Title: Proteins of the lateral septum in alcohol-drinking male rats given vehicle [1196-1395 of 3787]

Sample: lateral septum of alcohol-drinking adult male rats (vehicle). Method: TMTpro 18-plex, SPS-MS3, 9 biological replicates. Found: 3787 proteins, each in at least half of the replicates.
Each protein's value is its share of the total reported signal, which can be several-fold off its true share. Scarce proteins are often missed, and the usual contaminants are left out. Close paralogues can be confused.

Anp32a (Acidic leucine-rich nuclear phosphoprotein 32 family member A): 220 ppm; Eif4a3 (Eukaryotic initiation factor 4A-III): 220 ppm; Nt5c2 (Cytosolic purine 5'-nucleotidase): 220 ppm; Atp1b3 (Sodium/potassium-transporting ATPase subunit beta-3): 220 ppm; Atp5f1e (ATP synthase F(1) complex subunit epsilon, mitochondrial): 220 ppm; Ddost (Dolichyl-diphosphooligosaccharide--protein glycosyltransferase 48 kDa subunit): 220 ppm; Gss (Glutathione synthetase): 220 ppm; Decr1 (2,4-dienoyl-CoA reductase [(3E)-enoyl-CoA-producing], mitochondrial): 220 ppm; Capn5 (Calpain-5): 220 ppm; Map4k3 (Mitogen-activated protein kinase kinase kinase kinase 3): 220 ppm; Dab2ip (Disabled homolog 2-interacting protein): 220 ppm; Dnajc3 (DnaJ homolog subfamily C member 3): 220 ppm; Rab3c (Ras-related protein Rab-3C): 220 ppm; Slc15a2 (Solute carrier family 15 member 2): 220 ppm.
Eipr1 (EARP and GARP complex-interacting protein 1): 220 ppm; Serpina3n (Serine protease inhibitor A3N): 220 ppm; Slc39a6 (Zinc transporter ZIP6): 220 ppm; Micu3 (Calcium uptake protein 3, mitochondrial): 220 ppm; Hbs1l (HBS1-like protein): 220 ppm; Ehd1 (EH domain-containing protein 1): 220 ppm; Csk (Tyrosine-protein kinase CSK): 220 ppm; Rpl36a (Large ribosomal subunit protein eL42): 210 ppm; Slc4a10 (Sodium-driven chloride bicarbonate exchanger): 210 ppm; Dgkg (Diacylglycerol kinase gamma): 210 ppm; Ndufa11 (NADH dehydrogenase [ubiquinone] 1 alpha subcomplex subunit 11): 210 ppm; Mug1 (Murinoglobulin-1): 210 ppm; Tph2 (Tryptophan 5-hydroxylase 2): 210 ppm; Ppp2ca (Serine/threonine-protein phosphatase 2A catalytic subunit alpha isoform): 210 ppm.
Selenbp1 (Methanethiol oxidase): 210 ppm; Arhgap44 (Rho GTPase-activating protein 44): 210 ppm; Rab4a (Ras-related protein Rab-4A): 210 ppm; Dnajc8 (DnaJ homolog subfamily C member 8): 210 ppm; Gaa (Lysosomal alpha-glucosidase): 210 ppm; Czib (CXXC motif containing zinc binding protein): 210 ppm; Sort1 (Sortilin): 210 ppm; Pam (Peptidylglycine alpha-amidating monooxygenase): 210 ppm; Mccc1 (Methylcrotonoyl-CoA carboxylase subunit alpha, mitochondrial): 210 ppm; Fyn (Tyrosine-protein kinase Fyn): 210 ppm; Vps35l (VPS35 endosomal protein-sorting factor-like): 210 ppm; Pde4d (3',5'-cyclic-AMP phosphodiesterase 4D): 210 ppm; Fbxl16 (F-box/LRR-repeat protein 16): 210 ppm; Epn1 (Epsin-1): 210 ppm.
Prpsap2 (Phosphoribosyl pyrophosphate synthase-associated protein 2): 210 ppm; Tst (Thiosulfate sulfurtransferase): 210 ppm; Sec22b (Vesicle-trafficking protein SEC22b): 210 ppm; Pmpcb (Mitochondrial-processing peptidase subunit beta): 210 ppm; Ralgapa1 (Ral GTPase-activating protein subunit alpha-1): 210 ppm; Scamp5 (Secretory carrier-associated membrane protein 5): 210 ppm; Ppm1e (Protein phosphatase 1E): 210 ppm; Pfdn2 (Prefoldin subunit 2): 210 ppm; Strn (Striatin): 210 ppm; Eef1d (Elongation factor 1-delta): 210 ppm; Ndrg1 (Protein NDRG1): 210 ppm; Ppp3cb (Serine/threonine-protein phosphatase 2B catalytic subunit beta isoform): 210 ppm; Hmgcs1 (Hydroxymethylglutaryl-CoA synthase, cytoplasmic): 210 ppm; Pnpla8 (Calcium-independent phospholipase A2-gamma): 210 ppm.
Rab10 (Ras-related protein Rab-10): 210 ppm; Dmd (Dystrophin): 210 ppm; Lzts1 (Leucine zipper putative tumor suppressor 1): 210 ppm; Ero1a (ERO1-like protein alpha): 210 ppm; Atp2c1 (Calcium-transporting ATPase type 2C member 1): 210 ppm; Ephx1 (Epoxide hydrolase 1): 210 ppm; Dlgap3 (Disks large-associated protein 3): 210 ppm; Katnal1 (Katanin p60 ATPase-containing subunit A-like 1): 210 ppm; Slc27a1 (Long-chain fatty acid transport protein 1): 210 ppm; Slc16a1 (Monocarboxylate transporter 1): 210 ppm; Mat2b (Methionine adenosyltransferase 2 subunit beta): 210 ppm; Cygb (Cytoglobin): 210 ppm; Zfr (Zinc finger RNA-binding protein): 210 ppm; Mobp (Myelin-associated oligodendrocyte basic protein): 210 ppm.
Mvp (Major vault protein): 210 ppm; Stam2 (Signal transducing adapter molecule 2): 200 ppm; Mpdz (Multiple PDZ domain protein): 200 ppm; Naga (Alpha-N-acetylgalactosaminidase): 200 ppm; Sel1l (Protein sel-1 homolog 1): 200 ppm; Atp5mpl (ATP synthase subunit ATP5MPL, mitochondrial): 200 ppm; Lrrc8a (Volume-regulated anion channel subunit LRRC8A): 200 ppm; Bckdhb (2-oxoisovalerate dehydrogenase subunit beta, mitochondrial): 200 ppm; Slc22a23 (Solute carrier family 22 member 23): 200 ppm; Stx12 (Syntaxin-12): 200 ppm; Adar (Double-stranded RNA-specific adenosine deaminase): 200 ppm; Armc10 (Armadillo repeat-containing protein 10): 200 ppm; Arpc5l (Actin-related protein 2/3 complex subunit 5-like protein): 200 ppm; Cacna1b (Voltage-dependent N-type calcium channel subunit alpha-1B): 200 ppm.
Hpcal4 (Hippocalcin-like protein 4): 200 ppm; Pank4 (4'-phosphopantetheine phosphatase): 200 ppm; Itm2b (Integral membrane protein 2B): 200 ppm; Chkb (Choline/ethanolamine kinase): 200 ppm; Fdps (Farnesyl pyrophosphate synthase): 200 ppm; Carm1 (Histone-arginine methyltransferase CARM1): 200 ppm; Nit1 (Deaminated glutathione amidase): 200 ppm; Map1s (Microtubule-associated protein 1S): 200 ppm; Eif3j (Eukaryotic translation initiation factor 3 subunit J): 200 ppm; Cast (Calpastatin): 200 ppm; Rpl15 (Large ribosomal subunit protein eL15): 200 ppm; Cpt2 (Carnitine O-palmitoyltransferase 2, mitochondrial): 200 ppm; Slc6a1 (Sodium- and chloride-dependent GABA transporter 1): 200 ppm; Ppm1h (Protein phosphatase 1H): 200 ppm.
Mt-nd4 (NADH-ubiquinone oxidoreductase chain 4): 200 ppm; Cacybp (Calcyclin-binding protein): 200 ppm; Fgg (Fibrinogen gamma chain): 200 ppm; Txnrd2 (Thioredoxin reductase 2, mitochondrial): 200 ppm; Rnmt (mRNA cap guanine-N(7) methyltransferase): 200 ppm; Srgap2 (SLIT-ROBO Rho GTPase-activating protein 2): 200 ppm; Gprasp1 (G-protein coupled receptor-associated sorting protein 1): 200 ppm; Vipas39 (Spermatogenesis-defective protein 39 homolog): 200 ppm; Ssbp1 (Single-stranded DNA-binding protein, mitochondrial): 200 ppm; Plpp3 (Phospholipid phosphatase 3): 200 ppm; Psme2 (Proteasome activator complex subunit 2): 200 ppm; Nudt21 (Cleavage and polyadenylation specificity factor subunit 5): 200 ppm; Bcam (Basal cell adhesion molecule): 200 ppm; Snrpb (Small nuclear ribonucleoprotein-associated protein B): 200 ppm.
Trap1 (Heat shock protein 75 kDa, mitochondrial): 200 ppm; Cd82 (CD82 antigen): 200 ppm; Ddah2 (Putative hydrolase DDAH2): 200 ppm; Sh3gl3 (Endophilin-A3): 200 ppm; Naxe (NAD(P)H-hydrate epimerase): 200 ppm; Hpcal1 (Hippocalcin-like protein 1): 200 ppm; Capza1 (F-actin-capping protein subunit alpha-1): 200 ppm; Adk (Adenosine kinase): 200 ppm; Srp54 (Signal recognition particle subunit SRP54): 200 ppm; Pgm5 (Phosphoglucomutase-like protein 5): 200 ppm; Rpl13a (Large ribosomal subunit protein uL13): 200 ppm; Prune1 (Exopolyphosphatase PRUNE1): 200 ppm; Tmx2 (Thioredoxin-related transmembrane protein 2): 200 ppm; Slc25a20 (Mitochondrial carnitine/acylcarnitine carrier protein): 200 ppm.
Gstz1 (Maleylacetoacetate isomerase): 200 ppm; Nudt5 (ADP-sugar pyrophosphatase): 200 ppm; Impdh2 (Inosine-5'-monophosphate dehydrogenase 2): 200 ppm; Fth1 (Ferritin heavy chain): 200 ppm; Mast1 (Microtubule-associated serine/threonine-protein kinase 1): 200 ppm; Mtmr6 (Phosphatidylinositol-3,5-bisphosphate 3-phosphatase MTMR6): 190 ppm; Prkaa1 (5'-AMP-activated protein kinase catalytic subunit alpha-1): 190 ppm; Rpl27 (Large ribosomal subunit protein eL27): 190 ppm; Cnrip1 (CB1 cannabinoid receptor-interacting protein 1): 190 ppm; Rabggtb (Geranylgeranyl transferase type-2 subunit beta): 190 ppm; Picalm (Phosphatidylinositol-binding clathrin assembly protein): 190 ppm; Ensa (Alpha-endosulfine): 190 ppm; Dek (Protein DEK): 190 ppm; Ppm1f (Protein phosphatase 1F): 190 ppm.
Hspa2 (Heat shock-related 70 kDa protein 2): 190 ppm; Nfs1 (Cysteine desulfurase): 190 ppm; Slc7a8 (Large neutral amino acids transporter small subunit 2): 190 ppm; Cdk18 (Cyclin-dependent kinase 18): 190 ppm; Psmb5 (Proteasome subunit beta type-5): 190 ppm; Slmap (Sarcolemmal membrane-associated protein): 190 ppm; Eif4e (Eukaryotic translation initiation factor 4E): 190 ppm; Cryl1 (Lambda-crystallin homolog): 190 ppm; Gabra1 (Gamma-aminobutyric acid receptor subunit alpha-1): 190 ppm; Tspan2 (Tetraspanin-2): 190 ppm; Stau2 (Double-stranded RNA-binding protein Staufen homolog 2): 190 ppm; Nptx1 (Neuronal pentraxin-1): 190 ppm; Skic8 (Superkiller complex protein 8): 190 ppm; Txnl1 (Thioredoxin-like protein 1): 190 ppm.
Gmpr (GMP reductase 1): 190 ppm; Gnb2 (Guanine nucleotide-binding protein G(I)/G(S)/G(T) subunit beta-2): 190 ppm; Cacnb4 (Voltage-dependent L-type calcium channel subunit beta-4): 190 ppm; Dnajc10 (DnaJ homolog subfamily C member 10): 190 ppm; Cr1l (Complement component receptor 1-like protein): 190 ppm; Ptpra (Receptor-type tyrosine-protein phosphatase alpha): 190 ppm; Smpd3 (Sphingomyelin phosphodiesterase 3): 190 ppm; Nceh1 (Neutral cholesterol ester hydrolase 1): 190 ppm; Tenm2 (Teneurin-2): 190 ppm; Sec13 (Protein SEC13 homolog): 190 ppm; Sar1b (Small COPII coat GTPase SAR1B): 190 ppm; Hadh (Hydroxyacyl-coenzyme A dehydrogenase, mitochondrial): 190 ppm; Puf60 (Poly(U)-binding-splicing factor PUF60): 190 ppm; Ephx2 (Bifunctional epoxide hydrolase 2): 190 ppm.
Jup (Junction plakoglobin): 190 ppm; Nup93 (Nuclear pore complex protein Nup93): 190 ppm; Nadk2 (NAD kinase 2, mitochondrial): 190 ppm; Vps4a (Vacuolar protein sorting-associated protein 4A): 190 ppm; Edc4 (Enhancer of mRNA-decapping protein 4): 190 ppm; Vti1b (Vesicle transport through interaction with t-SNAREs homolog 1B): 190 ppm; Prkra (Interferon-inducible double-stranded RNA-dependent protein kinase activator A): 190 ppm; Syt3 (Synaptotagmin-3): 190 ppm; Wipi2 (WD repeat domain phosphoinositide-interacting protein 2): 190 ppm; Mpst (3-mercaptopyruvate sulfurtransferase): 190 ppm; Enpp6 (Glycerophosphocholine cholinephosphodiesterase ENPP6): 190 ppm; Caprin1 (Caprin-1): 190 ppm; Stat5b (Signal transducer and activator of transcription 5B): 190 ppm; Cplx2 (Complexin-2): 190 ppm.
Stk39 (STE20/SPS1-related proline-alanine-rich protein kinase): 190 ppm; Cavin2 (Caveolae-associated protein 2): 190 ppm; Ctps2 (CTP synthase 2): 180 ppm; Dclk1 (Serine/threonine-protein kinase DCLK1): 180 ppm; Rpl26 (Large ribosomal subunit protein uL24): 180 ppm; Gna12 (Guanine nucleotide-binding protein subunit alpha-12): 180 ppm; Unc45a (Protein unc-45 homolog A): 180 ppm; Kif3c (Kinesin-like protein KIF3C): 180 ppm; Thrap3 (Thyroid hormone receptor-associated protein 3): 180 ppm; Pitpnb (Phosphatidylinositol transfer protein beta isoform): 180 ppm; Vapb (Vesicle-associated membrane protein-associated protein B): 180 ppm; Pdlim5 (PDZ and LIM domain protein 5): 180 ppm; Acat2 (Acetyl-CoA acetyltransferase, cytosolic): 180 ppm; Ndufa5 (NADH dehydrogenase [ubiquinone] 1 alpha subcomplex subunit 5): 180 ppm.
Mcam (Cell surface glycoprotein MUC18): 180 ppm; Jakmip1 (Janus kinase and microtubule-interacting protein 1): 180 ppm; Necab2 (N-terminal EF-hand calcium-binding protein 2): 180 ppm; Ppp6c (Serine/threonine-protein phosphatase 6 catalytic subunit): 180 ppm.